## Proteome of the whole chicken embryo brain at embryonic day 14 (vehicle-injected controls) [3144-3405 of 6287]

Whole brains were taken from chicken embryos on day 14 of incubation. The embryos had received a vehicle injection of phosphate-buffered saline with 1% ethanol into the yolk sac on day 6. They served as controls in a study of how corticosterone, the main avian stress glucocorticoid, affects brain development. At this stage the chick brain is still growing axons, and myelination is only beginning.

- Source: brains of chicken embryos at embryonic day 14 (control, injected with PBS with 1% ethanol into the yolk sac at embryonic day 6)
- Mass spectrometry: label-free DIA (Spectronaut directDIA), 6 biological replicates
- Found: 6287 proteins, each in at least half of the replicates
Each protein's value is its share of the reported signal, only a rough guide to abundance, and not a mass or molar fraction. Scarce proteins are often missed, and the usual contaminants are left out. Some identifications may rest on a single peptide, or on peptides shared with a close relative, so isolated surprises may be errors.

| Gene name | Protein | Amount (ppm) |
| --- | --- | --- |
| HID1 | HID1 domain containing | 31 |
| NTRK2 | BDNF/NT-3 growth factors receptor | 31 |
| RABL3 | RAB, member of RAS onco family like 3 | 31 |
| SORBS2 | Sorbin and SH3 domain containing 2 | 31 |
| KIAA1549L | KIAA1549 like | 31 |
| CRELD1 | Cysteine rich with EGF like domains 1 | 31 |
| TOP3B | DNA topoisomerase | 31 |
| COL11A1 | Collagen type XI alpha 1 chain | 31 |
| TEX264 | Testis expressed 264 | 31 |
| COMMD7 | COMM domain containing 7 | 31 |
| FADS2 | Delta-6 fatty acid desaturase | 31 |
| BCAR1 | BCAR1 scaffold protein, Cas family member | 31 |
| IPO13 | Importin-13 | 31 |
| CHMP2B | Charged multivesicular body protein 2B | 31 |
| PNPLA8 | PNPLA8 | 31 |
| ARHGAP21 | Rho GTPase activating protein 21 | 31 |
| PPFIA1 | PTPRF interacting protein alpha 1 | 31 |
| BRCC3 | BRCA1/BRCA2-containing complex subunit 3 | 31 |
| PCID2 | PCI domain-containing protein 2 | 31 |
| ZC3HC1 | Zinc finger C3HC-type containing 1 | 31 |
| SEH1L | SEH1 like nucleoporin | 31 |
| A0A8V0X8L8 | Complement C3 | 31 |
| NOL9 | Nucleolar protein 9 | 31 |
| COMMD3 | COMM domain-containing protein 3 | 31 |
| PDK3 | Protein-serine/threonine kinase | 31 |
| PLCB4 | 1-phosphatidylinositol 4,5-bisphosphate phosphodiesterase | 31 |
| RBMX2 | RNA binding motif protein, X-linked 2 | 31 |
| KDM3B | Lysine-specific demethylase | 31 |
| ITFG1 | Integrin alpha FG-GAP repeat containing 1 | 31 |
| EGLN1 | Egl-9 family hypoxia inducible factor 1 | 31 |
| COLEC12 | Collectin-12 | 31 |
| ATG16L2 | Autophagy related 16 like 1 | 31 |
| TDRD3 | Tudor domain-containing protein 3 | 31 |
| SELENOT | Thioredoxin reductase-like selenoprotein T | 31 |
| UROD | Uroporphyrinogen decarboxylase | 31 |
| JMJD6 | Bifunctional arginine demethylase and lysyl-hydroxylase JMJD6 | 31 |
| FAAH2 | Amidase domain-containing protein | 31 |
| ACADSB | Acyl-CoA dehydrogenase, short/branched chain | 31 |
| GALM | Aldose 1-epimerase | 31 |
| GRIA3 | Glutamate receptor | 31 |
| A0A8V0ZB43 | Proteasome assembly chaperone 3 | 31 |
| GNA12 | G protein subunit alpha 12 | 30 |
| MOSPD2 | Motile sperm domain containing 2 | 30 |
| PALLD | Palladin, cytoskeletal associated protein | 30 |
| SORBS1 | Sorbin and SH3 domain containing 1 | 30 |
| SPOCK2 | SPARC (osteonectin), cwcv and kazal like domains proteoglycan 2 | 30 |
| SQLE | Squalene monooxygenase | 30 |
| TTC34 | Tetratricopeptide repeat domain 34 | 30 |
| MOGS | Mannosyl-oligosaccharide glucosidase | 30 |
| UBXN6 | UBX domain protein 6 | 30 |
| ISCA2 | Iron-sulfur cluster assembly 2 | 30 |
| BUD31 | Protein BUD31 homolog | 30 |
| CCDC93 | Coiled-coil domain-containing protein 93 | 30 |
| RBM45 | RNA binding motif protein 45 | 30 |
| RNF146 | E3 ubiquitin-protein ligase | 30 |
| SH3GL2 | Endophilin-A1 | 30 |
| UNG | Uracil-DNA glycosylase | 30 |
| LDAH | Lipid droplet-associated hydrolase | 30 |
| DIABLO | Direct IAP-binding protein with low pI | 30 |
| ELMO1 | Engulfment and cell motility 1 | 30 |
| ILKAP | ILK associated serine/threonine phosphatase | 30 |
| RPTOR | Regulatory associated protein of MTOR complex 1 | 30 |
| SCAF4 | SR-related CTD associated factor 4 | 30 |
| ASZ1 | Ankyrin repeat, SAM and basic leucine zipper domain-containing protein 1 | 30 |
| MEX3A | Mex-3 RNA binding family member A | 30 |
| EIF2B2 | Eukaryotic translation initiation factor 2B subunit beta | 30 |
| MCCC1 | Methylcrotonoyl-CoA carboxylase 1 | 30 |
| VASP | Vasodilator stimulated phosphoprotein | 30 |
| SPECC1L | Cytospin-A | 30 |
| SLC12A4 | Solute carrier family 12 member 4 | 30 |
| HYPK | Huntingtin interacting protein K | 30 |
| USP39 | ubiquitinyl hydrolase 1 | 30 |
| F1P0U8 | PDZ domain-containing protein | 30 |
| A0A8V0X6Q3 | CDP-diacylglycerol--inositol 3-phosphatidyltransferase | 30 |
| EPHA3 | receptor protein-tyrosine kinase | 30 |
| MRPL24 | Large ribosomal subunit protein uL24m | 30 |
| SLC9A3R2 | Na(+)/H(+) exchange regulatory cofactor NHE-RF | 30 |
| CSTF1 | Cleavage stimulation factor 50 kDa subunit | 30 |
| CELF1 | CUGBP Elav-like family member 1 | 30 |
| COL12A1 | Collagen type XII alpha 1 chain | 30 |
| BTF3 | Transcription factor BTF3 | 30 |
| UPRT | Uracil phosphoribosyltransferase homolog | 30 |
| UBXN4 | UBX domain protein 4 | 30 |
| MRPL15 | Large ribosomal subunit protein uL15m | 30 |
| MAGI2 | Membrane associated guanylate kinase, WW and PDZ domain containing 2 | 30 |
| FBXO2 | F-box protein 2 | 30 |
| COQ3 | Ubiquinone biosynthesis O-methyltransferase, mitochondrial | 30 |
| RAP1GAP2 | Rap1 GTPase-activating protein 2 | 30 |
| CYP4A22 | Cytochrome P450, family 4, subfamily B, polypeptide 7 | 30 |
| BIRC6 | Baculoviral IAP repeat containing 6 | 30 |
| PIGK | GPI-anchor transamidase | 30 |
| TGFBI | Transforming growth factor beta induced | 30 |
| RAP1A | small monomeric GTPase | 30 |
| ZMPSTE24 | CAAX prenyl protease | 30 |
| GPX3 | Glutathione peroxidase | 30 |
| GOLGB1 | Golgin B1 | 30 |
| FECH | Ferrochelatase | 30 |
| KDM1A | Lysine-specific histone demethylase | 30 |
| CRELD2 | Cysteine rich with EGF like domains 2 | 30 |
| DAG1 | Dystroglycan 1 | 30 |
| OVALX | Ovalbumin-related protein X (SERPINB14C) | 29 |
| PEF1 | Penta-EF-hand domain containing 1 | 29 |
| CLVS1 | Clavesin 1 | 29 |
| SCAPER | S-phase cyclin A associated protein in the ER | 29 |
| CEP41 | Centrosomal protein of 41 kDa | 29 |
| SYNGR2 | Synaptogyrin 2 | 29 |
| USP4 | Ubiquitin carboxyl-terminal hydrolase | 29 |
| VILL | Villin like | 29 |
| MRPL37 | Large ribosomal subunit protein mL37 | 29 |
| C1orf52 | C1orf52 homolog | 29 |
| SH3KBP1 | SH3 domain containing kinase binding protein 1 | 29 |
| UBE3C | HECT-type E3 ubiquitin transferase | 29 |
| YME1L1 | YME1 like 1 ATPase | 29 |
| NFU1 | NFU1 iron-sulfur cluster scaffold homolog, mitochondrial | 29 |
| CNOT10 | CCR4-NOT transcription complex subunit 10 | 29 |
| TRAPPC13 | Trafficking protein particle complex subunit 13 | 29 |
| SELENOF | Selenoprotein F | 29 |
| SCFD2 | Sec1 family domain containing 2 | 29 |
| LIMCH1 | LIM and calponin homology domains 1 | 29 |
| UBE4B | Ubiquitination factor E4B | 29 |
| LRP8 | LDL receptor related protein 8 | 29 |
| WDR11 | WD repeat domain 11 | 29 |
| ASS1 | Argininosuccinate synthase | 29 |
| THSD4 | Thrombospondin type 1 domain containing 4 | 29 |
| FGD4 | FYVE, RhoGEF and PH domain containing 4 | 29 |
| AKAP9 | A-kinase anchoring protein 9 | 29 |
| DNAJC10 | DnaJ homolog subfamily C member 10 | 29 |
| ELAVL2 | ELAV-like protein | 29 |
| GFOD1 | Glucose-fructose oxidoreductase domain containing 1 | 29 |
| CCDC50 | Coiled-coil domain-containing protein 50 | 29 |
| CPNE7 | Copine 7 | 29 |
| POLD2 | DNA polymerase delta subunit 2 | 29 |
| STX8 | Syntaxin 8 | 29 |
| VCPIP1 | ubiquitinyl hydrolase 1 | 29 |
| SHANK2 | SH3 and multiple ankyrin repeat domains 2 | 29 |
| SEPTIN8 | Septin | 29 |
| MAX | Protein max | 29 |
| CPEB2 | Cytoplasmic polyadenylation element binding protein 2 | 29 |
| CCDC47 | PAT complex subunit CCDC47 | 29 |
| MRPL44 | Large ribosomal subunit protein mL44 | 29 |
| FUCA1 | Alpha-L-fucosidase | 29 |
| EMC7 | ER membrane protein complex subunit 7 | 29 |
| C16orf62 | VPS35 endosomal protein-sorting factor-like | 29 |
| PIK3C3 | Phosphatidylinositol 3-kinase catalytic subunit type 3 | 29 |
| HDGFRP2 | Hepatoma-derived growth factor-related protein 2 | 29 |
| FOCAD | Focadhesin | 29 |
| PITPNC1L | PITC1 protein | 29 |
| MSRA | peptide-methionine (S)-S-oxide reductase | 29 |
| CWF19L1 | IkappaB kinase | 29 |
| LMF2 | Lipase maturation factor 2 | 29 |
| CHMP7 | Charged multivesicular body protein 7 | 29 |
| COMMD9 | COMM domain containing 9 | 29 |
| DNAJC19 | DnaJ heat shock protein family (Hsp40) member C19 | 29 |
| CPSF2 | Cleavage and polyadenylation specificity factor subunit 2 | 29 |
| NDUFAF2 | NADH:ubiquinone oxidoreductase complex assembly factor 2 | 28 |
| WRB | Guided entry of tail-anchored proteins factor 1 | 28 |
| ARSA | Arylsulfatase A | 28 |
| ITM2A | Integral membrane protein 2 | 28 |
| FBXO41 | F-box protein 41 | 28 |
| USP8 | Ubiquitin specific peptidase 8 | 28 |
| COL18A1 | Collagen, type XVIII, alpha 1 | 28 |
| SERPINB10A | Serpin peptidase inhibitor, clade B (ovalbumin), member 6 | 28 |
| RPA2 | Replication protein A2 | 28 |
| NAA30 | N-alpha-acetyltransferase 30, NatC catalytic subunit | 28 |
| MRPL19 | Large ribosomal subunit protein bL19m | 28 |
| MRPS11 | Mitochondrial ribosomal protein S11 | 28 |
| RAPGEF1 | Rap guanine nucleotide exchange factor 1 | 28 |
| TAX1BP3 | Tax1 binding protein 3 | 28 |
| MTMR1 | Phosphatidylinositol-3,5-bisphosphate 3-phosphatase | 28 |
| GK2 | glycerol kinase | 28 |
| EPFIP1L | Pre-mRNA 3'-end-processing factor FIP1 | 28 |
| PRODH | Proline dehydrogenase | 28 |
| SSR3 | Translocon-associated protein subunit gamma | 28 |
| ARFIP1 | ADP ribosylation factor interacting protein 1 | 28 |
| ANKRD50 | Ankyrin repeat domain containing 50 | 28 |
| TBCE | Tubulin-specific chaperone E | 28 |
| EEA1 | Early endosome antigen 1 | 28 |
| VRK1 | VRK serine/threonine kinase 1 | 28 |
| PSME1 | Proteasome activator subunit 1 | 28 |
| LOC418658 | Sulfatase N-terminal domain-containing protein | 28 |
| MTMR2 | Phosphatidylinositol-3,5-bisphosphate 3-phosphatase | 28 |
| MORN4 | MORN repeat containing 4 | 28 |
| RBM6 | RNA binding motif protein 6 | 28 |
| VPS36 | Vacuolar protein-sorting-associated protein 36 | 28 |
| TRAPPC12 | Trafficking protein particle complex subunit 12 | 28 |
| BOD1L1 | Biorientation of chromosomes in cell division 1 like 1 | 28 |
| ANKRD46 | Ankyrin repeat domain 46 | 28 |
| SLC12A2 | Solute carrier family 12 member 2 | 28 |
| LMNAL | Lamin-L(III) | 28 |
| SETD3 | Actin-histidine N-methyltransferase | 28 |
| PRKCI | Protein kinase C | 28 |
| PKN2 | protein kinase C | 28 |
| TSTA3 | GDP-L-fucose synthase | 28 |
| LOC101750908 | Ig-like domain-containing protein | 28 |
| A0A8V1A741 | Signal peptidase complex subunit 1 | 28 |
| GDE1 | Glycerophosphodiester phosphodiesterase 1 | 28 |
| ARHGEF11 | Rho guanine nucleotide exchange factor 11 | 28 |
| GAN | Gigaxonin | 28 |
| GPATCH11 | G-patch domain containing 11 | 28 |
| ACAP3 | Arf-GAP with coiled-coil, ANK repeat and PH domain-containing protein | 28 |
| FAF2 | Fas associated factor family member 2 | 28 |
| GGPS1 | Geranylgeranyl diphosphate synthase 1 | 28 |
| MRPL18 | Mitochondrial ribosomal protein L18 | 28 |
| NPTXR | Neuronal pentraxin receptor | 28 |
| PNPO | pyridoxal 5'-phosphate synthase | 28 |
| LAMP5 | Lysosomal associated membrane protein family member 5 | 28 |
| OSBPL10 | Oxysterol-binding protein | 28 |
| ERLIN1 | ER lipid raft associated 1 | 28 |
| SIPA1L2 | Signal induced proliferation associated 1 like 2 | 28 |
| NRN1 | Neuritin 1 | 28 |
| UBTD2 | Ubiquitin domain containing 2 | 28 |
| NRF1 | Nuclear respiratory factor 1 | 28 |
| LOC419677 | CYRIA/CYRIB Rac1 binding domain-containing protein | 28 |
| ZW10 | Zw10 kinetochore protein | 27 |
| MYO16 | Myosin XVI | 27 |
| A0A8V0X5B8 | Acetylcholinesterase (Cartwright blood group) | 27 |
| SMARCC1 | SWI/SNF related, matrix associated, actin dependent regulator of chromatin subfamily c member 1 | 27 |
| TTC21B | Tetratricopeptide repeat domain 21B | 27 |
| SUCLG2 | Succinate--CoA ligase | 27 |
| GORASP1 | Golgi reassembly stacking protein 1 | 27 |
| S100A10 | Protein S100-A10 | 27 |
| ADAM10 | ADAM metallopeptidase domain 10 | 27 |
| WASHC1 | WASH complex subunit 1 | 27 |
| NUP54 | Nucleoporin 54 | 27 |
| POGZ | Pogo transposable element derived with ZNF domain | 27 |
| ARHGAP18 | Rho GTPase activating protein 18 | 27 |
| WLS | Wntless Wnt ligand secretion mediator | 27 |
| METTL7A | Methyltransferase like 7A | 27 |
| COQ4 | Ubiquinone biosynthesis protein COQ4 homolog, mitochondrial | 27 |
| GPC3 | Glypican 3 | 27 |
| OSTM1 | Osteopetrosis associated transmembrane protein 1 | 27 |
| NKAIN3 | Sodium/potassium-transporting ATPase subunit beta-1-interacting protein | 27 |
| WASL | Wiskott-Aldrich syndrome like | 27 |
| GAL9 | Gallinacin-9 | 27 |
| PAF1 | RNA polymerase II-associated factor 1 homolog | 27 |
| TRNT1 | tRNA nucleotidyl transferase 1 | 27 |
| DAB2 | DAB adaptor protein 2 | 27 |
| P21869 | Casein kinase II subunit alpha' | 27 |
| ZPR1 | ZPR1 zinc finger | 27 |
| KPNA1 | Importin subunit alpha-5 | 27 |
| SPTB | Spectrin beta chain | 27 |
| PNKD | PNKD metallo-beta-lactamase domain containing | 27 |
| NAA20 | N-alpha-acetyltransferase 20, NatB catalytic subunit | 27 |
| PIP5K1A | Phosphatidylinositol-4-phosphate 5-kinase type 1 alpha | 27 |
| CNOT6 | poly(A)-specific ribonuclease | 27 |
| DOHH | Deoxyhypusine hydroxylase | 27 |
| ARID1B | AT-rich interaction domain 1B | 27 |
| PSPH | phosphoserine phosphatase | 27 |
| SIN3A | SIN3 transcription regulator family member A | 27 |
| MT1 | Metallothionein | 27 |
| RBM22 | Pre-mRNA-splicing factor RBM22 | 27 |
| ZC3H7A | Zinc finger CCCH-type containing 7A | 27 |
| RBM26 | RNA binding motif protein 26 | 27 |
| SRPRA | SRP receptor alpha subunit | 27 |
| DECR2 | Peroxisomal 2,4-dienoyl-CoA reductase [(3E)-enoyl-CoA-producing] | 27 |
| PKIA | cAMP-dependent protein kinase inhibitor alpha | 27 |
| CPSF7 | Cleavage and polyadenylation specific factor 7 | 27 |
| PLD3 | Phospholipase D family member 3 | 27 |
| FKBP10 | peptidylprolyl isomerase | 27 |
| EFR3B | EFR3 homolog B | 27 |
| UBR1 | E3 ubiquitin-protein ligase | 27 |
| HEBP1 | Heme-binding protein 1 | 27 |